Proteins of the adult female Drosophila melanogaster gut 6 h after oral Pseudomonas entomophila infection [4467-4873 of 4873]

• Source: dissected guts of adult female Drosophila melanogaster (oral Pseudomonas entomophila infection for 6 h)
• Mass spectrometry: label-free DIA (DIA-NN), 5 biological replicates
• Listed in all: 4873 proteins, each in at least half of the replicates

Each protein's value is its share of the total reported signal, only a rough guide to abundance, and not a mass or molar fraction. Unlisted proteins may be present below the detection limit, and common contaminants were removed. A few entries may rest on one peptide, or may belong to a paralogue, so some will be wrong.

• Ibf2 (Insulator binding factor 2)  6.4 ppm
• Gprk2 (G protein-coupled receptor kinase 2)  6.4 ppm
• mthl3 (Probable G-protein coupled receptor Mth-like 3)  6.4 ppm
• ca (Claret, isoform A)  6.4 ppm
• Aasdh (Beta-alanine-activating enzyme)  6.4 ppm
• Tomosyn (Tomosyn, isoform C)  6.4 ppm
• crok (UPAR/Ly6 domain-containing protein crok)  6.4 ppm
• mat (Uncharacterized protein)  6.4 ppm
• fh (Frataxin homolog, mitochondrial)  6.4 ppm
• Dmel\CG8372 (LP11186p)  6.3 ppm
• Dmel\CG8892 (UBX domain-containing protein 7)  6.3 ppm
• xseA (Exodeoxyribonuclease 7 large subunit) from Pseudomonas entomophila  6.3 ppm
• hflD (High frequency lysogenization protein HflD homolog) from Pseudomonas entomophila  6.3 ppm
• CG10500 (RE05944p)  6.3 ppm
• wls (Protein wntless)  6.3 ppm
• Dmel\CG8726 (PX domain-containing protein kinase-like protein)  6.3 ppm
• Nup35 (Nucleoporin Nup35)  6.3 ppm
• Shrm (Protein Shroom)  6.3 ppm
• Vps36 (Vacuolar protein-sorting-associated protein 36)  6.3 ppm
• Wdr33 (LD24014p)  6.3 ppm
• 62D9.a (GH16463p)  6.3 ppm
• foxo (Forkhead box protein O)  6.3 ppm
• CG5521 (Probable Rho GTPase-activating protein CG5521)  6.2 ppm
• gro (Protein groucho)  6.2 ppm
• MED17 (Mediator of RNA polymerase II transcription subunit 17)  6.2 ppm
• fadA (3-ketoacyl-CoA thiolase) from Pseudomonas entomophila  6.2 ppm
• Syx16 (Syntaxin 16)  6.2 ppm
• Agps (Alkylglycerone-phosphate synthase)  6.2 ppm
• kz (Probable ATP-dependent RNA helicase kurz)  6.2 ppm
• Dmel\CG6607 (Protein phosphatase 1 regulatory subunit 21)  6.2 ppm
• Dmel\CG14857 (MFS domain-containing protein)  6.2 ppm
• Adgf-C (Adenosine deaminase)  6.1 ppm
• Dmel\CG10051 (FXNA-like protease)  6.1 ppm
• Dmel\CG10139 (GH05836p)  6.1 ppm
• RtGEF (Rho-type guanine nucleotide exchange factor, isoform F)  6.1 ppm
• Dmel\CG3358 (Deoxyribonuclease TATDN1)  6.1 ppm
• Ptx1 (Pituitary homeobox homolog Ptx1)  6.1 ppm
• Bre1 (E3 ubiquitin-protein ligase Bre1)  6.1 ppm
• Dme_CG9270 (Uncharacterized protein)  6.1 ppm
• kri (Krishah, isoform B)  6.1 ppm
• Golgin84 (Golgin-84)  6 ppm
• Taf5 (Transcription initiation factor TFIID subunit 5)  6 ppm
• Hsp27 (Heat shock protein 27)  6 ppm
• XNP (Transcriptional regulator ATRX homolog)  6 ppm
• Dmel\CG43085 (HDC10707)  6 ppm
• Spn77Bc (GH21475p)  6 ppm
• Rlb1 (Rlb1)  6 ppm
• Mob3 (MOB kinase activator-like 3)  6 ppm
• raw (Raw, isoform A)  6 ppm
• CG32486 (Zinc finger TRAF-type-containing protein 1 homolog)  6 ppm
• jp (GH28348p)  6 ppm
• Nup43 (Nucleoporin 43kD)  6 ppm
• ProRS-m (Proline--tRNA ligase)  5.9 ppm
• Dmel\CG12177 (RE18811p)  5.9 ppm
• Dmel\CG7139 (Smr domain-containing protein)  5.9 ppm
• Rgk3 (Rad, Gem/Kir family member 3, isoform E)  5.9 ppm
• HtrA2 (Serine protease HTRA2, mitochondrial)  5.9 ppm
• dgt1 (KAT8 regulatory NSL complex subunit 2)  5.9 ppm
• Usp32 (Ubiquitin carboxyl-terminal hydrolase 32)  5.9 ppm
• rogdi (Protein rogdi)  5.9 ppm
• Dmel\CG11523 (GEO05133p1)  5.9 ppm
• Cmtr1 (Cap-specific mRNA (nucleoside-2'-O-)-methyltransferase 1)  5.9 ppm
• Max (Protein max)  5.9 ppm
• Mad1 (FI09619p)  5.9 ppm
• dock (SH2/SH3 adapter protein dreadlocks)  5.9 ppm
• Herp (Homocysteine-induced endoplasmic reticulum protein, isoform A)  5.9 ppm
• Dmel\CG1172 (RE42193p)  5.9 ppm
• CYC4 (RING-type E3 ubiquitin transferase)  5.9 ppm
• Mad (Protein mothers against dpp)  5.9 ppm
• FER (Tyrosine-protein kinase Fer)  5.8 ppm
• Cypl (Peptidyl-prolyl cis-trans isomerase)  5.8 ppm
• pn (EG:152A3.5 protein (Fbgn0003116)  5.8 ppm
• nwk (Protein nervous wreck)  5.8 ppm
• thetaTry (Trypsin theta)  5.8 ppm
• NetA (Netrin-A)  5.8 ppm
• rsmH (Ribosomal RNA small subunit methyltransferase H) from Pseudomonas entomophila  5.7 ppm
• SLC5A11 (GH19970p)  5.7 ppm
• CG30010 (UPF0598 protein CG30010)  5.7 ppm
• CG7477 (RE59232p)  5.7 ppm
• metro (Menage a trois, isoform A)  5.7 ppm
• BEST:LD29336 (CG8326-PA)  5.7 ppm
• anon-WO0140519.232 (Uncharacterized protein, isoform A)  5.7 ppm
• OtopLb (GH01206p)  5.7 ppm
• mltF (Membrane-bound lytic murein transglycosylase F) from Pseudomonas entomophila  5.7 ppm
• Wdr59 (GATOR2 complex protein Wdr59)  5.7 ppm
• Dmel\CG3040 (GM01152p)  5.7 ppm
• CG8475 (Probable phosphorylase b kinase regulatory subunit beta)  5.7 ppm
• Dmel\CG6839 (DNA/RNA non-specific endonuclease domain-containing protein)  5.6 ppm
• Nep6 (FI12805p)  5.6 ppm
• Pfdn4 (Probable prefoldin subunit 4)  5.6 ppm
• CG6645 (Uncharacterized protein)  5.6 ppm
• isoQC (Glutaminyl-peptide cyclotransferase)  5.6 ppm
• pyrE (Orotate phosphoribosyltransferase) from Pseudomonas entomophila  5.6 ppm
• Rrp46 (FI06805p)  5.6 ppm
• Cog3 (Conserved oligomeric Golgi complex subunit 3)  5.5 ppm
• Septin4 (Septin)  5.5 ppm
• Nubp1 (Cytosolic Fe-S cluster assembly factor Nubp1 homolog)  5.5 ppm
• Sf3b6 (Splicing factor 3B subunit 6)  5.5 ppm
• Sry-delta (Serendipity locus protein delta)  5.5 ppm
• Dmel\CG9117 (Metallo-beta-lactamase domain-containing protein 1)  5.5 ppm
• JMJD6 (Bifunctional arginine demethylase and lysyl-hydroxylase JMJD6)  5.5 ppm
• PIG-L (N-acetylglucosaminylphosphatidylinositol deacetylase)  5.5 ppm
• Atat (Alpha-tubulin N-acetyltransferase 1)  5.5 ppm
• Taf12 (Transcription initiation factor TFIID subunit 12)  5.5 ppm
• Pen (Importin subunit alpha)  5.5 ppm
• Dmel\CG6340 (GH25653p)  5.5 ppm
• Vti1a (LD27967p)  5.5 ppm
• Nrt (Neurotactin)  5.4 ppm
• Rel (Nuclear factor NF-kappa-B p110 subunit)  5.4 ppm
• csul (Protein arginine N-methyltransferase 5)  5.4 ppm
• Trc8 (Protein TRC8 homolog)  5.4 ppm
• RluA-2 (Pseudouridylate synthase RPUSD2)  5.4 ppm
• Dmel\CG42354 (Uncharacterized protein, isoform F)  5.3 ppm
• Snr1 (GH08712p)  5.3 ppm
• bnb (Protein bangles and beads)  5.3 ppm
• mTerf5 (Transcription termination factor 5, mitochondrial)  5.3 ppm
• GNBP-like (CG12780 protein)  5.3 ppm
• crim (UPAR/Ly6 domain-containing protein crim)  5.3 ppm
• Spn42Dd (Serine protease inhibitor 42Dd)  5.3 ppm
• Bem46 (Bem46)  5.3 ppm
• GatB (Glutamyl-tRNA(Gln) amidotransferase subunit B, mitochondrial)  5.3 ppm
• Dmel\CG9497 (Uncharacterized protein, isoform A)  5.3 ppm
• ZnT35C (RE54080p)  5.2 ppm
• Dmel\CG14572 (RE29678p)  5.2 ppm
• mdlc (CG4973 protein)  5.2 ppm
• CG6482 (Peptide deformylase)  5.2 ppm
• Dmel\CG7912 (LP13633p)  5.2 ppm
• Dmel\CG13124 (LP20791p)  5.2 ppm
• REPTOR (Protein CREBRF homolog)  5.2 ppm
• RhoGAP16F (Rho GTPase activating protein at 16F, isoform E)  5.2 ppm
• spin (Protein spinster)  5.2 ppm
• SmF (Small nuclear ribonucleoprotein F)  5.2 ppm
• Snap25 (Synaptosomal-associated protein 25)  5.2 ppm
• Dmel\CG3589 (Peroxisomal leader peptide-processing protease)  5.2 ppm
• Impbeta11 (Importin beta11)  5.1 ppm
• S6kII (Non-specific serine/threonine protein kinase)  5.1 ppm
• waw (Translation factor waclaw, mitochondrial)  5.1 ppm
• alpha-Man-Ia (Mannosyl-oligosaccharide alpha-1,2-mannosidase IA)  5.1 ppm
• Mcm6 (DNA replication licensing factor Mcm6)  5.1 ppm
• CG13621 (BolA-like protein DDB_G0274169)  5.1 ppm
• SIDL (Trafficking protein particle complex subunit 10)  5.1 ppm
• Cdk7 (Cyclin-dependent kinase 7)  5.1 ppm
• l(3)72Dp (Folate gamma-glutamyl hydrolase)  5.1 ppm
• Dmel\CG32820 (LD08455p)  5 ppm
• Dmel\CG42497 (GEO02620p1)  5 ppm
• CanB2 (Calcineurin subunit B type 2)  5 ppm
• AC (GH08173p)  5 ppm
• Motor (Protein movement modulator)  5 ppm
• Pitslre (Serine/threonine-protein kinase PITSLRE)  5 ppm
• Atg1 (Non-specific serine/threonine protein kinase)  4.9 ppm
• Tango9 (LP09696p)  4.9 ppm
• dapF (Diaminopimelate epimerase) from Pseudomonas entomophila  4.9 ppm
• cue (Protein cueball)  4.9 ppm
• eap (L-aminoadipate-semialdehyde dehydrogenase-phosphopantetheinyl transferase)  4.9 ppm
• Patj (Patj homolog)  4.9 ppm
• Rgp1 (Uncharacterized protein, isoform D)  4.9 ppm
• Dmel\CG6330 (GH09623p)  4.9 ppm
• Zw10 (Centromere/kinetochore protein zw10)  4.9 ppm
• l(2)10685 (NOL1/NOP2/Sun domain family member 4)  4.9 ppm
• truB (tRNA pseudouridine synthase B) from Pseudomonas entomophila  4.9 ppm
• Dmel\CG7675 (Uncharacterized protein, isoform B)  4.9 ppm
• GAPsec (TBC1 domain family member 13)  4.9 ppm
• CG8202 (VPS35 endosomal protein sorting factor-like)  4.8 ppm
• Papst2 (Adenosine 3'-phospho 5'-phosphosulfate transporter 2)  4.8 ppm
• Elys (Protein ELYS homolog)  4.8 ppm
• cysS (Cysteine--tRNA ligase) from Pseudomonas entomophila  4.8 ppm
• Las (Lipoyl synthase, mitochondrial)  4.8 ppm
• Prp16 (RNA helicase)  4.8 ppm
• CG4622 (Zinc finger CCHC domain-containing protein 8 homolog)  4.8 ppm
• Pop2 (Poly(A)-specific ribonuclease)  4.8 ppm
• CG13812 (Uncharacterized protein, isoform C)  4.8 ppm
• Ssu72 (RNA polymerase II subunit A C-terminal domain phosphatase SSU72)  4.8 ppm
• Nt5c (FI20020p1)  4.7 ppm
• CG3641 (FI01402p)  4.7 ppm
• Tsp42Er (IP01817p)  4.7 ppm
• GNBP3 (Gram-negative bacteria-binding protein 3)  4.7 ppm
• Phm (Peptidylglycine alpha-hydroxylating monooxygenase)  4.6 ppm
• Jon99Fi (Jonah 99Fi)  4.6 ppm
• Cdk9 (Cyclin-dependent kinase 9)  4.6 ppm
• Dmel\CG5746 (RH13835p)  4.6 ppm
• Dmel\CG43736 (Uncharacterized protein, isoform I)  4.6 ppm
• mRNA-cap (mRNA-capping enzyme)  4.6 ppm
• PCID2 (PCI domain-containing protein 2 homolog)  4.6 ppm
• BcDNA:RH04491 (RH04491p)  4.6 ppm
• MsrA (Peptide methionine sulfoxide reductase)  4.5 ppm
• Porin2 (GH26960p)  4.5 ppm
• PR72 (MIP22305p)  4.5 ppm
• Asph (Aspartyl beta-hydroxylase, isoform L)  4.5 ppm
• Dmel\CG5516 (RE18415p)  4.5 ppm
• rnh1 (Ribonuclease H1)  4.5 ppm
• Dmel\CG10600 (Uncharacterized protein, isoform B)  4.5 ppm
• ArgRS-m (Arginine--tRNA ligase)  4.5 ppm
• PGAP3 (Post-GPI attachment to proteins factor 3)  4.5 ppm
• ogre (Innexin inx1)  4.4 ppm
• osy (Oskyddad, isoform A)  4.4 ppm
• Nmda1 (GH11283p)  4.4 ppm
• Nca (Neurocalcin homolog)  4.4 ppm
• Dmel\CG34284 (HDC14388)  4.4 ppm
• Msr-110 (Msr-110, isoform C)  4.3 ppm
• 24639695 (Uncharacterized protein)  4.3 ppm
• Vps15 (Non-specific serine/threonine protein kinase)  4.3 ppm
• Saysd1 (SAYSvFN domain-containing protein 1)  4.3 ppm
• Trax (FI16517p1)  4.3 ppm
• Dmel\CG1317 (RING-type E3 ubiquitin transferase)  4.3 ppm
• sno (Protein strawberry notch)  4.3 ppm
• Atet (ABC transporter expressed in trachea, isoform A)  4.3 ppm
• CG14318 (Uncharacterized protein, isoform C)  4.3 ppm
• Hou (Houki)  4.3 ppm
• Shark (Tyrosine-protein kinase Shark)  4.2 ppm
• Hcs (Holocarboxylase synthetase, isoform C)  4.2 ppm
• rnc (Ribonuclease 3) from Pseudomonas entomophila  4.2 ppm
• ima (LD36653p)  4.2 ppm
• Ube3a (HECT-type E3 ubiquitin transferase)  4.2 ppm
• Tmf (FI19713p1)  4.2 ppm
• Dmel\CG14095 (Uncharacterized protein)  4.1 ppm
• Dmel\CG8837 (IP12678p)  4.1 ppm
• ine (Sodium- and chloride-dependent GABA transporter ine)  4.1 ppm
• Zip102B (Zinc/iron regulated transporter-related protein 102B, isoform E)  4.1 ppm
• alpha-Est8 (Carboxylic ester hydrolase)  4.1 ppm
• Snx27 (LD13361p)  4.1 ppm
• Spn38F (Serpin 38F, isoform A)  4.1 ppm
• Drice (Caspase drICE)  4.1 ppm
• rimK (Probable alpha-L-glutamate ligase) from Pseudomonas entomophila  4.1 ppm
• nrdR (Transcriptional repressor NrdR) from Pseudomonas entomophila  4.1 ppm
• CT7856 (RE68558p)  4 ppm
• dUTPase (Deoxyuridine 5'-triphosphate nucleotidohydrolase)  4 ppm
• CG6693 (J domain-containing protein CG6693)  4 ppm
• beag (Beag)  4 ppm
• klar (Klarsicht protein)  4 ppm
• Usp20-33 (Ubiquitin carboxyl-terminal hydrolase)  4 ppm
• Dmel\CG1847 (Uncharacterized protein, isoform D)  4 ppm
• Hgsnat (Heparan-alpha-glucosaminide N-acetyltransferase, isoform A)  4 ppm
• raskol (Ras GTPase-activating protein raskol)  4 ppm
• BcDNA:GH03108 (DnaJ homolog subfamily C member 21)  3.9 ppm
• galla-2 (MIP18 family protein galla-2)  3.9 ppm
• RIC-3 (RIC3 acetylcholine receptor chaperone, isoform C)  3.9 ppm
• Dmel\CG6479 (FI08815p)  3.9 ppm
• dHYPK (GEO07882p1)  3.9 ppm
• Dmel\CG13671 (GH24192p)  3.9 ppm
• SP170 (Peptidase S1 domain-containing protein)  3.9 ppm
• PNUTS (Phosphatase 1 nuclear targeting subunit, isoform D)  3.8 ppm
• Dmel\CG14285 (Uncharacterized protein)  3.8 ppm
• CG9630 (Probable ATP-dependent RNA helicase DDX55 homolog)  3.8 ppm
• Cwc25 (Cwc25)  3.8 ppm
• CG33090 (Non-lysosomal glucosylceramidase)  3.8 ppm
• Rrp42 (Ribosomal RNA-processing protein 42)  3.8 ppm
• homer (Homer, isoform E)  3.8 ppm
• Drs (Drosomycin)  3.8 ppm
• Asun (Protein asunder)  3.7 ppm
• Dmel\CG42329 (NRF domain-containing protein)  3.7 ppm
• Rbpn-5 (LD23155p)  3.7 ppm
• Trpm (Transient receptor potential cation channel trpm)  3.7 ppm
• Pcif1 (FI17508p1)  3.7 ppm
• Rcd1 (Reduction in Cnn dots 1, isoform E)  3.7 ppm
• Dmel\CG15747 (FI21110p1)  3.7 ppm
• Dmel\CG13016 (FI21814p1)  3.7 ppm
• Nost (Nostrin, isoform H)  3.7 ppm
• CR33258 (Uncharacterized protein, isoform B)  3.7 ppm
• bun (Protein bunched, class 2/F/G isoform)  3.6 ppm
• Snx21 (LD12265p)  3.6 ppm
• CSN5 (COP9 signalosome complex subunit 5)  3.6 ppm
• Chsy (Hexosyltransferase)  3.6 ppm
• east (EG:133E12.4 protein)  3.6 ppm
• santa-maria (Scavenger receptor acting in neural tissue and majority of rhodopsin is absent, isoform A)  3.6 ppm
• ATPW (ATP synthase subunit s, mitochondrial)  3.6 ppm
• Eato (Engulfment ABC transporter in the ovary, isoform B)  3.6 ppm
• Gns (SD21168p)  3.6 ppm
• Rabex-5 (Rabaptin-5-associated exchange factor for Rab5)  3.6 ppm
• SecS (O-phosphoseryl-tRNA(Sec) selenium transferase)  3.5 ppm
• ltl (FI03225p)  3.5 ppm
• Dmel\CG5376 (Uncharacterized protein)  3.5 ppm
• ubiA (4-hydroxybenzoate octaprenyltransferase) from Pseudomonas entomophila  3.5 ppm
• Pldn (Biogenesis of lysosome-related organelles complex 1 subunit 6)  3.4 ppm
• Mpp6 (GEO07784p1)  3.4 ppm
• l(2)37Cb (RNA helicase)  3.4 ppm
• Start1 (Steroidogenic acute regulatory protein-like)  3.4 ppm
• HP5 (Heterochromatin protein 5, isoform B)  3.4 ppm
• Dmel\CG10581 (IP06402p)  3.4 ppm
• NELF-B (Negative elongation factor B)  3.3 ppm
• Dmel\CG14971 (FI19868p1)  3.3 ppm
• CG11945 (Shootin-1)  3.2 ppm
• Dmel\CG5646 (SD08189p)  3.2 ppm
• sud1 (Prolyl 3-hydroxylase sudestada1)  3.2 ppm
• anon-WO0140519.73 (CG7953 protein)  3.2 ppm
• pirk (Poor Imd response upon knock-in, isoform A)  3.2 ppm
• IntS1 (Integrator complex subunit 1)  3.2 ppm
• Ppcdc (Phosphopantothenoylcysteine decarboxylase)  3.1 ppm
• CG15407 (FI02831p)  3.1 ppm
• vir-1 (FI07211p)  3.1 ppm
• Dmel\CG1142 (RE53401p)  3.1 ppm
• SerRS-m (Serine--tRNA ligase)  3.1 ppm
• mutS (DNA mismatch repair protein MutS) from Pseudomonas entomophila  3.1 ppm
• pk (Protein prickle)  3.1 ppm
• cold (UPAR/Ly6 domain-containing protein cold)  3.1 ppm
• Dmel\CG14135 (Uncharacterized protein, isoform C)  3 ppm
• Dmel\CG30197 (GEO08105p1)  3 ppm
• px (Plexus, isoform A)  3 ppm
• fit (Female-specific independent of transformer)  3 ppm
• hep (Dual specificity mitogen-activated protein kinase kinase hemipterous)  3 ppm
• Npc1a (Niemann-Pick type C-1a, isoform A)  3 ppm
• anon-21Cb (IP13529p)  3 ppm
• TH1 (Negative elongation factor D)  3 ppm
• Rcd2 (RE54525p)  3 ppm
• Dmel\CG12241 (RUN and TBC1 domain-containing protein 3)  3 ppm
• nudC (NAD-capped RNA hydrolase NudC) from Pseudomonas entomophila  2.9 ppm
• Pu (GTP cyclohydrolase 1)  2.9 ppm
• csw (Tyrosine-protein phosphatase corkscrew)  2.9 ppm
• PRAS40 (LOBE)  2.9 ppm
• rdgB (Protein retinal degeneration B)  2.9 ppm
• Dronc (Caspase Dronc)  2.9 ppm
• sdt (Stardust, isoform G)  2.9 ppm
• Dmel\CG4291 (FI17537p1)  2.9 ppm
• brun (Protein brunelleschi)  2.9 ppm
• Alg12 (Dol-P-Man:Man(7)GlcNAc(2)-PP-Dol alpha-1,6-mannosyltransferase)  2.9 ppm
• CG15785 (Uncharacterized protein, isoform C)  2.9 ppm
• FBpp0074674 (FI21813p1)  2.9 ppm
• CG3857 (Protein SMG9)  2.9 ppm
• Jhbp13 (GH20621p)  2.8 ppm
• Pex10 (RING-type E3 ubiquitin transferase)  2.8 ppm
• yellow-b (Protein yellow)  2.8 ppm
• chico (Insulin receptor substrate 1)  2.8 ppm
• ORMDL (ORM1-like protein)  2.8 ppm
• CG33124-PB (Sodium-coupled monocarboxylate transporter 1)  2.8 ppm
• SREBP (LP12374p)  2.8 ppm
• ath (ATP-dependent RNA helicase DHX33)  2.7 ppm
• Dnz1 (Palmitoyltransferase)  2.7 ppm
• mre11 (Double-strand break repair protein)  2.7 ppm
• mgl (Megalin, isoform A)  2.7 ppm
• Cul6 (Cullin 6)  2.7 ppm
• anon-EST:Posey161 (GEO07179p1)  2.7 ppm
• AANATL5 (Arylalkylamine N-acetyltransferase-like 5)  2.7 ppm
• CG8005 (Probable deoxyhypusine synthase)  2.7 ppm
• MED23 (Mediator of RNA polymerase II transcription subunit 23)  2.7 ppm
• anon-WO0140519.52 (LD28380p)  2.7 ppm
• Dmel\CG42487 (Uncharacterized protein)  2.6 ppm
• Taf6 (Transcription initiation factor TFIID subunit 6)  2.6 ppm
• Pdh (Fat body protein 2)  2.6 ppm
• Mettl5 (rRNA N(6)-adenosine-methyltransferase Mettl5)  2.6 ppm
• Ptp99A (Tyrosine-protein phosphatase 99A)  2.5 ppm
• cbpM (Chaperone modulatory protein CbpM) from Pseudomonas entomophila  2.4 ppm
• yl (Vitellogenin receptor Yl)  2.4 ppm
• LpR1 (Lipophorin receptor 1, isoform K)  2.4 ppm
• aroK (Shikimate kinase) from Pseudomonas entomophila  2.4 ppm
• Dmel\CG10809 (Ankyrin repeat domain-containing protein 54)  2.4 ppm
• anox (Acyl-CoA-binding domain-containing protein 6)  2.4 ppm
• Dmel\CG15525 (MIP04834p)  2.4 ppm
• CG1657 (Receptor-mediated endocytosis protein 6 homolog)  2.4 ppm
• EG:103E12.3 (Glycosyltransferase family 92 protein)  2.4 ppm
• rig (Gem-associated protein 5)  2.3 ppm
• cynS (Cyanate hydratase) from Pseudomonas entomophila  2.3 ppm
• Dmel\CG17883 (RE60063p)  2.3 ppm
• CT35580 (LD10349p)  2.2 ppm
• Vps11 (Vacuolar protein sorting-associated protein 11 homolog)  2.2 ppm
• Taf3 (TBP-associated factor 3)  2.2 ppm
• fz2 (Frizzled-2)  2.2 ppm
• Dmel\CG3088 (GH14734p)  2.2 ppm
• Dmel\CG6262 (Trehalase)  2.2 ppm
• bon (Bonus, isoform C)  2.1 ppm
• Helz (Helicase with zinc finger, isoform B)  2.1 ppm
• senju (UDP-galactose transporter senju)  2.1 ppm
• Dmel\CG2663 (Uncharacterized protein, isoform A)  2.1 ppm
• vito (Nucleolar protein 12)  2.1 ppm
• Nsun5 (28S rRNA (cytosine-C(5))-methyltransferase)  2.1 ppm
• EMSY (BRCA2-interacting transcriptional repressor EMSY)  2.1 ppm
• D19B (D19B)  2.1 ppm
• yki (Transcriptional coactivator yorkie)  2 ppm
• Dmel\CG11601 (AT02829p)  2 ppm
• CG17926 (Uncharacterized protein, isoform H)  2 ppm
• Dmel\CG42488 (Transmembrane protein 141)  1.9 ppm
• Dmel\CG11241 (Alanine--glyoxylate aminotransferase 2, mitochondrial)  1.9 ppm
• Dmel\CG14442 (Uncharacterized protein, isoform A)  1.9 ppm
• Ntan1 (N-terminal amidohydrolase 1, isoform C)  1.9 ppm
• Pgant3 (Polypeptide N-acetylgalactosaminyltransferase 3)  1.9 ppm
• dve (Defective proventriculus, isoform A)  1.9 ppm
• Vps25 (Vacuolar protein-sorting-associated protein 25)  1.8 ppm
• Smurf (E3 ubiquitin-protein ligase Smurf1)  1.8 ppm
• GatA (Glutamyl-tRNA(Gln) amidotransferase subunit A, mitochondrial)  1.8 ppm
• CG42325 (Uncharacterized protein, isoform A)  1.8 ppm
• Dmel\CG30195 (GEO07239p1)  1.7 ppm
• Dmel\CG10465 (RE57120p)  1.7 ppm
• Tlk (Tousled-like kinase, isoform G)  1.6 ppm
• Usp12-46 (Ubiquitin carboxyl-terminal hydrolase 12/46 homolog)  1.5 ppm
• CT25774 (CG8997 protein)  1.5 ppm
• Dmel\CG2247 (LD23158p)  1.5 ppm
• Sras (CAAX prenyl protease 2)  1.4 ppm
• Dmel\CG9702 (Uncharacterized protein, isoform A)  1.4 ppm
• Dmel\CG11791 (GH19563p)  1.4 ppm
• mib1 (E3 ubiquitin-protein ligase mind-bomb)  1.4 ppm
• Pop4 (Ribonuclease P protein subunit p29)  1.4 ppm
• Dmel\CG31140 (Diacylglycerol kinase)  1.4 ppm
• mim (Missing-in-metastasis, isoform F)  1.3 ppm
• Nrx-1 (Neurexin 1, isoform F)  1.3 ppm
• fra (FI24025p1)  1.3 ppm
• Npc2d (Niemann-Pick type C-2d)  1.2 ppm
• Dmel\CG11178 (LD19061p)  1.2 ppm
• Rbbp5 (Retinoblastoma-binding protein 5 homolog)  1.2 ppm
• prfC (Peptide chain release factor 3) from Pseudomonas entomophila  1.1 ppm
• Dmel\CG9578 (TIP41-like protein)  1.1 ppm
• IntS14 (Integrator complex subunit 14)  1.1 ppm
• GalT4 (LD29807p)  1 ppm
• mt:ATPase6 (ATP synthase subunit a)  0.81 ppm
• Polr3C (DNA-directed RNA polymerase III subunit RPC3)  0.75 ppm
• Map60 (LD02709p)  0.68 ppm
• Rpp25 (FI09323p)  0.68 ppm
• Smg6 (GH14566p)  0.65 ppm
• Cyp4ac2 (Probable cytochrome P450 4ac2)  0.61 ppm
• PGRP-LF (Peptidoglycan-recognition protein LF)  0.4 ppm